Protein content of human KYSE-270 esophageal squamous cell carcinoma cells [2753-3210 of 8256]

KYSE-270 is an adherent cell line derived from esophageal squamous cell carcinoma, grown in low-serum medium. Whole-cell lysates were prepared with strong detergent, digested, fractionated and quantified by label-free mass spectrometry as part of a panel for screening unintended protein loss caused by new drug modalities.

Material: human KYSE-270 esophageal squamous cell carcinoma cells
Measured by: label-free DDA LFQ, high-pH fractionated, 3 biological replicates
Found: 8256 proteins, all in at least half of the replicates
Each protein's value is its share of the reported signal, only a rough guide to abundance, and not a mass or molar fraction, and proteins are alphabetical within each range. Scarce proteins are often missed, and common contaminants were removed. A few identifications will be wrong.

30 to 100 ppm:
Gene name	Accession
AASS	Q9UDR5
ABI1	Q8IZP0
ABT1	Q9ULW3
ACAP2	Q15057
ACBD5	Q5T8D3
ACE	P12821
ACOT1	Q86TX2
ACP1	P24666
ACSF3	Q4G176
ACTL8	Q9H568
ADGRG1	Q9Y653
ADPRS	Q9NX46
AGTRAP	Q6RW13
ALDH1L2	Q3SY69
ALG2	Q9H553
ALG5	Q9Y673
ANAPC2	Q9UJX6
AP1M1	Q9BXS5
AP3B1	O00203
AP3M1	Q9Y2T2
APOO	Q9BUR5
APOOL	Q6UXV4
APP	P05067
ARFIP1	P53367
ARHGAP17	Q68EM7
ARHGEF1	Q92888
ARHGEF16	Q5VV41
ARL8A	Q96BM9
ARMC8	Q8IUR7
ARMT1	Q9H993
ARPC3	O15145
ARRB2	P32121
ASF1B	Q9NVP2
ASH2L	Q9UBL3
ASNS	P08243
ASPSCR1	Q9BZE9
ATF7IP	Q6VMQ6
ATM	Q13315
ATP13A1	Q9HD20
ATP1A3	P13637
ATP6V0A2	Q9Y487
ATP6V1D	Q9Y5K8
ATP9A	O75110
ATRIP	Q8WXE1
AURKB	Q96GD4
BAK1	Q16611
BAZ2A	Q9UIF9
BBX	Q8WY36
BCAT2	O15382
BCKDHB	P21953
BCOR	Q6W2J9
BCS1L	Q9Y276
BLVRB	P30043
BNIP1	Q12981
BRCC3	P46736
BRI3BP	Q8WY22
BTAF1	O14981
CADM4	Q8NFZ8
CALD1	Q05682
CAMKV	Q8NCB2
CAMSAP3	Q9P1Y5
CARS2	Q9HA77
CBFB	Q13951
CBX8	Q9HC52
CCDC6	Q16204
CD46	P15529
CD55	P08174
CDCA8	Q53HL2
CDK5RAP1	Q96SZ6
CDK6	Q00534
CDK7	P50613
CDKN2AIP	Q9NXV6
CEP131	Q9UPN4
CERS2	Q96G23
CHCHD1	Q96BP2
CHD8	Q9HCK8
CHID1	Q9BWS9
CHMP4B	Q9H444
CHMP5	Q9NZZ3
CLCC1	Q96S66
CLIC4	Q9Y696
CLNS1A	P54105
COG6	Q9Y2V7
COG8	Q96MW5
COLGALT1	Q8NBJ5
COPS7A	Q9UBW8
COQ8B	Q96D53
CORO2A	Q92828
CORO7	P57737
COTL1	Q14019
COX11	Q9Y6N1
COX15	Q7KZN9
CPNE8	Q86YQ8
CRAT	P43155
CREB1	P16220
CTPS2	Q9NRF8
CUL5	Q93034
CWC15	Q9P013
CWC22	Q9HCG8
CWC27	Q6UX04
DAPK3	O43293
DAXX	Q9UER7
DBNL	Q9UJU6
DCBLD2	Q96PD2
DCTN3	O75935
DDI2	Q5TDH0
DDX3Y	O15523
DERA	Q9Y315
DHX33	Q9H6R0
DIP2B	Q9P265
DNAJB12	Q9NXW2
DNAJC5	Q9H3Z4
DNM1	Q05193
DNPEP	Q9ULA0
DNTTIP1	Q9H147
DPH5	Q9H2P9
DRG2	P55039
DST	Q03001
DUSP9	Q99956
DYNLRB1/DYNLRB2	Q9NP97
EDC3	Q96F86
EDEM3	Q9BZQ6
EFR3A	Q14156
EHMT2	Q96KQ7
EIF2B2	P49770
EIF2D	P41214
ELP2	Q6IA86
ELP3	Q9H9T3
EMC3	Q9P0I2
EPHX2	P34913
ERAL1	O75616
ERLEC1	Q96DZ1
ERLIN1	O75477
EXOC6B	Q9Y2D4
FADS1	O60427
FAM3C	Q92520
FERMT2	Q96AC1
FKBP8	Q14318
FLRT3	Q9NZU0
FLVCR1	Q9Y5Y0
FMNL2	Q96PY5
FUT8	Q9BYC5
FXN	Q16595
GALNT3	Q14435
GAPVD1	Q14C86
GDAP2	Q9NXN4
GDI1	P31150
GET4	Q7L5D6
GFM2	Q969S9
GFUS	Q13630
GGCT	O75223
GGT7	Q9UJ14
GINS3	Q9BRX5
GLB1	P16278
GMDS	O60547
GNA13	Q14344
GNAI1	P63096
GNL1	P36915
GNL3L	Q9NVN8
GOLGA7	Q7Z5G4
GOLPH3	Q9H4A6
GPATCH8	Q9UKJ3
GPRIN1	Q7Z2K8
GPX8	Q8TED1
GSDME	O60443
GTF2H1	P32780
GUSB	P08236
H1-1	Q02539
H2AX	P16104
HERC4	Q5GLZ8
HGS	O14964
HSPA13	P48723
HSPA14	Q0VDF9
IMP4	Q96G21
IMPA1	P29218
INCENP	Q9NQS7
INTS10	Q9NVR2
ISG20L2	Q9H9L3
IST1	P53990
ITPRID2	P28290
JADE2	Q9NQC1
JPT2	Q9H910
KATNAL2	Q8IYT4
KDM5A	P29375
KGD4	P82909
KLC2	Q9H0B6
KLC3	Q6P597
KLF5	Q13887
KPNA6	O60684
LACTB	P83111
LACTB2	Q53H82
LAMTOR2	Q9Y2Q5
LARP4	Q71RC2
LARP4B	Q92615
LDB3	O75112
LIPA	P38571
LLPH	Q9BRT6
LONP2	Q86WA8
LPP	Q93052
LRBA	P50851
LRIF1	Q5T3J3
LRIG2	O94898
LRRC8A	Q8IWT6
LTN1	O94822
MAGT1	Q9H0U3
MAN1A2	O60476
MAOA	P21397
MARCHF5	Q9NX47
MARK2	Q7KZI7
MBD2	Q9UBB5
MBD4	O95243
MCTS1	Q9ULC4
ME1	P48163
MED12	Q93074
MED15	Q96RN5
MED17	Q9NVC6
MED20	Q9H944
METTL13	Q8N6R0
MGST3	O14880
MIA2	Q96PC5
MMAB	Q96EY8
MMS19	Q96T76
MORF4L2	Q15014
MPG	P29372
MPST	P25325
MRPL14	Q6P1L8
MRPL20	Q9BYC9
MRPL22	Q9NWU5
MRPL43	Q8N983
MRPL53	Q96EL3
MRPL57	Q9BQC6
MSH3	P20585
MSI1	O43347
MT-ATP6	P00846
MYCBP	Q99417
NAA25	Q14CX7
NAE1	Q13564
NAGK	Q9UJ70
NAPG	Q99747
NAV1	Q8NEY1
NDUFB5	O43674
NDUFS7	O75251
NEK9	Q8TD19
NELFE	P18615
NFIX	Q14938
NHERF2	Q15599
NHSL3	Q9P206
NIBAN1	Q9BZQ8
NIF3L1	Q9GZT8
NIPSNAP3A	Q9UFN0
NMNAT1	Q9HAN9
NNMT	P40261
NOP10	Q9NPE3
NOTCH2	Q04721
NPEPL1	Q8NDH3
NQO1	P15559
NRM	Q8IXM6
NSMCE4A	Q9NXX6
NUMB	P49757
OCLN	Q16625
OGA	O60502
ORC5	O43913
OSBPL9	Q96SU4
OXA1L	Q15070
PALMD	Q9NP74
PALS1	Q8N3R9
PAPOLG	Q9BWT3
PAXBP1	Q9Y5B6
PCSK9	Q8NBP7
PDLIM5	Q96HC4
PGLS	O95336
PHC2	Q8IXK0
PHC3	Q8NDX5
PHF6	Q8IWS0
PHLDA2	Q53GA4
PIN1	Q13526
PIR	O00625
PLBD2	Q8NHP8
PLCH1	Q4KWH8
PLD2	O14939
PNPLA6	Q8IY17
POLA2	Q14181
POLD3	Q15054
POLR2D	O15514
POLR2J/POLR2J3/POLR2J2	P52435
POLR3A	O14802
PPAT	Q06203
PPFIA1	Q13136
PPP1R21	Q6ZMI0
PPP1R7	Q15435
PPP2R1B	P30154
PPP2R5E	Q16537
PPP6C	O00743
PQBP1	O60828
PRAF2	O60831
PRKACA	P17612
PRKCA	P17252
PRKCD	Q05655
PRORP	O15091
PRPF38A	Q8NAV1
PRPS2	P11908
PRR14L	Q5THK1
PRRC2B	Q5JSZ5
PSMB9	P28065
PSMD10	O75832
PSMG3	Q9BT73
PYCR3	Q53H96
PYM1	Q9BRP8
QRICH1	Q2TAL8
QSER1	Q2KHR3
QTRT2	Q9H974
RAB13	P51153
RAB32	Q13637
RABGAP1	Q9Y3P9
RARS2	Q5T160
RAVER2	Q9HCJ3
RBM47	A0AV96
RDX	P35241
RECQL5	O94762
RETSAT	Q6NUM9
RFTN1	Q14699
RGPD8	O14715
RHOB	P62745
RMDN1	Q96DB5
RMDN3	Q96TC7
ROMO1	P60602
RPL39P5/RPL39	Q59GN2
RPP38	P78345
RPS15	P62841
RRAS	P10301
RREB1	Q92766
RRM2	P31350
RRP7A	Q9Y3A4
RTCA	O00442
RTEL1	Q9NZ71
RUNX1	Q01196
SAP30BP	Q9UHR5
SARM1	Q6SZW1
SARS2	Q9NP81
SBNO1	A3KN83
SCAMP3	O14828
SCD5	Q86SK9
SCLY	Q96I15
SCML2	Q9UQR0
SDC1	P18827
SEPTIN5	Q99719
SETD3	Q86TU7
SFSWAP	Q12872
SFT2D1	Q8WV19
SH3GLB1	Q9Y371
SH3PXD2B	A1X283
SHMT1	P34896
SHOC2	Q9UQ13
SLC25A15	Q9Y619
SLC25A32	Q9H2D1
SLC27A4	Q6P1M0
SLC44A1	Q8WWI5
SMARCAD1	Q9H4L7
SNIP1	Q8TAD8
SNRPB2	P08579
SNRPF	P62306
SNX18	Q96RF0
SORT1	Q99523
SPAG9	O60271
SPECC1L	Q69YQ0
SPG7	Q9UQ90
SPIN1	Q9Y657
SPINT1	O43278
SPOUT1	Q5T280
SPRYD7	Q5W111
SRBD1	Q8N5C6
ST14	Q9Y5Y6
STAM	Q92783
STK3	Q13188
STX18	Q9P2W9
SUGP1	Q8IWZ8
SUGP2	Q8IX01
SYPL1	Q16563
TAF5	Q15542
TAF6	P49848
TASOR	Q9UK61
TCEA3	O75764
TDRKH	Q9Y2W6
TELO2	Q9Y4R8
TES	Q9UGI8
TEX2	Q8IWB9
TFB1M	Q8WVM0
TFG	Q92734
TGFBI	Q15582
TLE3	Q04726
TM9SF1	O15321
TM9SF3	Q9HD45
TMBIM6	P55061
TMEM33	P57088
TMTC3	Q6ZXV5
TNFAIP2	Q03169
TNS3	Q68CZ2
TOX4	O94842
TPRKB	Q9Y3C4
TRIM27	P14373
TRIM4	Q9C037
TRIR	Q9BQ61
TRMT112	Q9UI30
TRMT6	Q9UJA5
TRMT61A	Q96FX7
TRPS1	Q9UHF7
TRUB1	Q8WWH5
TSG101	Q99816
TTC17	Q96AE7
TTK	P33981
TUBB4A	P04350
TXNRD2	Q9NNW7
UAP1	Q16222
UBA5	Q9GZZ9
UBAP2	Q5T6F2
UBE2K	P61086
UBLCP1	Q8WVY7
UBXN1	Q04323
UFD1	Q92890
UIMC1	Q96RL1
UNG	P13051
UPF2	Q9HAU5
UQCC1	Q9NVA1
UQCR10	Q9UDW1
USP11	P51784
USP15	Q9Y4E8
USP36	Q9P275
USP48	Q86UV5
UTP23	Q9BRU9
VAMP7	P51809
VAMP8	Q9BV40
VPS13D	Q5THJ4
VPS29	Q9UBQ0
VPS33B	Q9H267
VPS51	Q9UID3
VWA5B2	Q8N398
WDR11	Q9BZH6
WDR4	P57081
WDR48	Q8TAF3
WDR89	Q96FK6
WLS	Q5T9L3
WTAP	Q15007
XPC	Q01831
XPNPEP3	Q9NQH7
XRN1	Q8IZH2
YTHDF3	Q7Z739
YY1	P25490
ZBTB33	Q86T24
ZDHHC13	Q8IUH4
ZFPL1	O95159
ZNF22	P17026
ZNF280C	Q8ND82
ZNF318	Q5VUA4
ZNF385A	Q96PM9
ZNF532	Q9HCE3
ZNF598	Q86UK7
ZNF644	Q9H582
ZYX	Q15942